# Pseudomonas putida PP_0658 (Homocysteine S-methyltransferase family protein) [Q88Q40]

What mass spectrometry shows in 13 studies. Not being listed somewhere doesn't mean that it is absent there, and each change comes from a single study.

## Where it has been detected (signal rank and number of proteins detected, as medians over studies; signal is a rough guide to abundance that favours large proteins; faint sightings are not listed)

* cultured cells	rank 920 of 2000 (13 studies, middle half 720 to 1100)

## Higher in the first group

* p-coumarate added to D-alanine and L-malate vs D-alanine and L-malate alone [engineered Pseudomonas putida KT2440 strain grown in M9 minimal medium]: 1.7-fold (n=3)
* evolved strain LSM1 vs parental strain JE3692, both in high sugar mixture medium [cells of engineered Pseudomonas putida KT2440 strains]: 1.7-fold (n=4)

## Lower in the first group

* fleQ deletion vs parent strain [engineered Pseudomonas putida KT2440 strain 2162 cells]: 1.5-fold (n=4)
* gacA deletion vs parent strain [engineered Pseudomonas putida KT2440 strain 2162 cells]: 1.5-fold (n=4)
* acetate vs glucose as carbon source [Pseudomonas putida KT2440 wild-type strain cultures]: 3.9-fold (n=3)
* glucose with acetate vs glucose alone [Pseudomonas putida KT2440 wild-type strain cultures]: 1.7-fold (n=3)
* 24 h vs 8 h in deepwell plates [Pseudomonas putida KT2440 engineered strain 2595]: 1.6-fold (n=3)
* 48 h vs 8 h in deepwell plates [Pseudomonas putida KT2440 engineered strain 2595]: 1.7-fold (n=3)
* 48 h vs 8 h in tubes [Pseudomonas putida KT2440 engineered strain 2595]: 2.5-fold (n=3)
* CRISPRi of PP_0812, PP_1769 vs control strain [Pseudomonas putida KT2440 isoprenol-producing CRISPRi strains]: 2.1-fold (n=3)
* CRISPRi PP_0368+PP_0751+PP_0812+PP_0815 vs control strain [Pseudomonas putida KT2440 CRISPRi strains engineered for isoprenol production]: 1.5-fold (n=3)
* CRISPRi PP_0812+PP_0813+PP_1317 vs control strain [Pseudomonas putida KT2440 CRISPRi strains engineered for isoprenol production]: 1.5-fold (n=3)